Saccharomyces cerevisiae CMC4 (Cx9C motif-containing protein 4, mitochondrial)

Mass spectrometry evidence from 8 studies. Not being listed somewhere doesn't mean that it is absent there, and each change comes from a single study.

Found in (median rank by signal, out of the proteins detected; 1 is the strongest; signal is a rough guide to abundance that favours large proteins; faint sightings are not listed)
  colonies	rank 940 of 2500 (1 study)
  cultured cells	rank 2300 of 3700 (4 studies, 1400 to 3800)

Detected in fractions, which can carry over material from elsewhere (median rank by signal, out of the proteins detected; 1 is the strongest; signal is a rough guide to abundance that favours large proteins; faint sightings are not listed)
  cultured cells, mitochondria	rank 590 of 2800 (1 study)

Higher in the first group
  desiccated and rehydrated soluble fraction vs total lysate — clarified lysate of Saccharomyces cerevisiae BY4742 cells from log-phase culture — 1.8x (n=3)
  oleate vs glucose as carbon source — whole cells of Saccharomyces cerevisiae strain BY4741 — 1.8x (n=4)
  Sam37 S194E,S199E,T201E phosphomimetic mutant vs wild type, both at 37 °C — mitochondria isolated from Saccharomyces cerevisiae YPH499 cells — 1.8x (n=4)

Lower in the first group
  37 °C vs 23 °C in wild type — mitochondria isolated from Saccharomyces cerevisiae YPH499 cells — 2.2x (n=4)